## bglB, Glycosyl hydrolase in Yersinia pestis [A0A0H2W3U3]

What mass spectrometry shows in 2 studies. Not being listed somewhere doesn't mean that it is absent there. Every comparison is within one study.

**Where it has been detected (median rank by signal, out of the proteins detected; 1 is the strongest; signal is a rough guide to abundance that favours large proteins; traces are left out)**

• flea proventriculus (Yersinia pestis with Xenopsylla cheopis): no. 560 of 1300 (1 study)
• cultured cells: no. 900 of 1600 (1 study)

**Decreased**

• Yersinia pestis KIM10+ grown in LB broth at 21 °C to mid-exponential phase | hdfR deletion vs wild type, grown at 21 °C | 2-fold (n=5)
• Yersinia pestis KIM10+ grown in LB broth at 37 °C to mid-exponential phase | hdfR deletion vs wild type, grown at 37 °C | 1.7-fold (n=5)